OPI3 Phosphatidyl-N-methylethanolamine N-methyltransferase, Saccharomyces cerevisiae [P05375]

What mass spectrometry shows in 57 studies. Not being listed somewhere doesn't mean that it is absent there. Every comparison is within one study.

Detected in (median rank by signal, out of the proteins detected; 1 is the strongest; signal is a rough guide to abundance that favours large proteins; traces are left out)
- cultured cells: no. 1200 of 3400 (45 studies, middle half 910 to 2100)
- meiotic cells: no. 1100 of 2600 (1 study)
- colonies: no. 1400 of 2500 (1 study)

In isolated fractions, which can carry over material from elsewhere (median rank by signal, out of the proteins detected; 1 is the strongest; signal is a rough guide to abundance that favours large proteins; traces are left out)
- cultured cells, mitochondria: no. 400 of 3000 (3 studies, 320 to 660)
- cultured cells, 6,000 g pellet: no. 600 of 4000 (1 study)
- cultured cells, vacuolar membrane: no. 540 of 2600 (1 study)
- cultured cells, 12,000 g pellet: no. 780 of 3600 (1 study)
- cultured cells, 3,000 g pellet: no. 980 of 3900 (1 study)
- cultured cells, 1,000 g pellet: no. 1100 of 3900 (1 study)

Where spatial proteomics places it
- endoplasmic reticulum: yeast cells

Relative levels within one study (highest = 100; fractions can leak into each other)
- fractions of cultured cells: 6,000 g pellet 100, 3,000 g pellet 66, 12,000 g pellet 63, 1,000 g pellet 48, down to 24,000 g pellet 19

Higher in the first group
- Saccharomyces cerevisiae chemostat cultures at dilution rate 0.2 per hour; nitrogen limitation (C/N 30) vs carbon limitation: 2.3x (n=2)
- Saccharomyces cerevisiae chemostat cultures at dilution rate 0.2 per hour; nitrogen limitation (C/N 50) vs carbon limitation: 2.7x (n=2)
- diploid SK1 budding yeast cells; 10 h vs 0 h in sporulation medium: 2.2x (n=3)
- Saccharomyces cerevisiae cells; ethanol vs glucose as carbon source, wild type: 2.5x (n=4)

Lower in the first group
- Saccharomyces cerevisiae anchor-away strain cells; Hsf1 depletion with Msn2/Msn4 deletion vs control strain, at 37 °C for 30 min: 2.1x (n=3)
- clarified lysate of Saccharomyces cerevisiae BY4742 cells from log-phase culture; desiccated and rehydrated soluble fraction vs total lysate: quantified only in total lysate (n=3)

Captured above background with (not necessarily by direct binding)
- FTP affinity purifications from Saccharomyces cerevisiae cells; wild-type uS5-FTP pull-down vs FTP alone: quantified only in uS5 wild type (n=4)
- cobalt-affinity pull-downs from UV-irradiated Saccharomyces cerevisiae W303 cells; His-Hsc82 pull-down vs untagged strain pull-down: quantified only in His-Hsc82 WT (n=3)
- cobalt-affinity pull-downs from UV-irradiated Saccharomyces cerevisiae W303 cells; His-Hsp90-Bpa pull-down vs untagged strain pull-down: quantified only in Hsp90-Bpa (n=3)
- GFP-trap pull-downs from Saccharomyces cerevisiae W303 cells; Mcm4-GFP pull-down vs untagged control, both with MMS: quantified only in Mcm4-GFP, MMS (n=3)
- anti-FLAG pull-downs from lysed mitochondria of Saccharomyces cerevisiae; Phb2-FLAG pull-down vs untagged wild-type control, LDS elution: 3.3x (n=3)